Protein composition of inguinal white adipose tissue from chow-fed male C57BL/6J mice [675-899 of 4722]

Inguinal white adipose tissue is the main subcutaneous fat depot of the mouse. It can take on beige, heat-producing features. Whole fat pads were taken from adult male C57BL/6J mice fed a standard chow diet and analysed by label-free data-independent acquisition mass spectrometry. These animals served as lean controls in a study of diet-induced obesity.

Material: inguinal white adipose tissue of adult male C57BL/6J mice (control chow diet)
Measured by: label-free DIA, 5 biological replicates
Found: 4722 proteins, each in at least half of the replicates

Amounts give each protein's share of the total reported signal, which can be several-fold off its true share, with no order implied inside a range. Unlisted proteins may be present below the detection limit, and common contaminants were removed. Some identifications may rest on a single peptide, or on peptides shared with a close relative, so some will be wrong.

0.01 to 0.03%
Abracl; Acat2; Acp1; Acsf2; Actr1b; Afm; Ahcyl2; Ak3; Alad; Aldh3b2; Alox5ap; Ambp; Anpep; Anxa11; Ap2a2; Ap2b1; Apod; Arcn1; Arl6ip5; Arl8b; Art3; Asah1; Atp2a2; Atp2b4.
Atp5po; Atp6v0d1; Atp6v1a; Azgp1; Bag5; Bcam; Bin1; C4b; C9; Ca1; Cand1; Capg; Capn1; Cast; Cbr1; Cct5; Cct6a; Cd163; Cd209b; Cd34; Cd44; Cdc37; Cfh; Cfl2.
Chchd3; Chp1; Chpt1; Cisd1; Clec3b; Clptm1; Cltb; Clybl; Cmpk2; Cnbp; Cnn3; Col18a1; Comt; Copa; Copz1; Cpne1; Cpq; Cspg4; Csrp3; Cyrib; Dnm1l; Dnm2; Dnpep; Dync1h1.
Dync1i2; Eci2; Egfr; Ehd4; Eif3a; Eif3e; Eif3k; Eif4b; Eps15; Erh; Erlin2; Ermp1; Erp29; Esd; F2; Fcgr1; Fetub; Fhl1; Fkbp9; Folr2; Gbe1; Glod4; Gm2a; Got1.
Got2; Gpx4; Gsdmd; Gstk1; Gstm5; Gsto1; Gstt1; H3-5/H3c1/H3c2/…; H6pd; Hacd2; Hibadh; Hmgb2; Hnrnpc; Hsd17b10; Hsd17b12; Hsd17b8; Hspa12b; Igkv6-17; Il1rap; Il6st; Inhca; Iqgap1; Isg15; Itga7.
Kars1; Kctd12; Khdrbs1; Lbr; Lman1; Lnpep; Lpxn; Lrrc59; Lypla1; Mat2a; Mmut; Mpp1; Msra; Mup3; Mvp; Myh1; Naga; Nagk; Ndufa10; Ndufa12; Ndufb11; Ndufb3; Ndufs8; Nedd4.
Nedd8; Nmi; Npl; Nptn; Nsf; Nutf2; Oat; Orm1; Ostf1; Oxct1; Pak2; Pcyox1; Phb2; Pitpna; Plbd1; Pld3; Plp2; Plpp3; Pls3; Pon2; Postn; Ppid; Ppp3ca; Prx.
Psma7; Psmb10; Psmb4; Psmc2; Psmc3; Psmd1; Psmd13; Psmd14; Ptges; Pygl; Ester hydrolase C11orf54 homolog (Q91V76); Qdpr; Rab14; Rab2a; Rab5a; Rab5b; Rap2b; Rbmxl1; Rdx; Rpl10a; Rpl13a; Rpl4; Rpn2; Rps15a.
Sec22b; Selenop; Septin11; Sfxn3; Skp1; Smurf1; Snrpg; Sorbs1; Spr; Srsf7; Ssbp1; Steap3; Stmn1; Sult1a1; Sun2; Surf4; Tmed4; Tmed5; Tmem109; Tpd52l2; Trarg1; Tst; Tubb2b; Txndc12.
Txnl1; Txnrd1; U2af1; Ube2i; Ube2m; Uchl1; Usp14; Vapb; Vcan.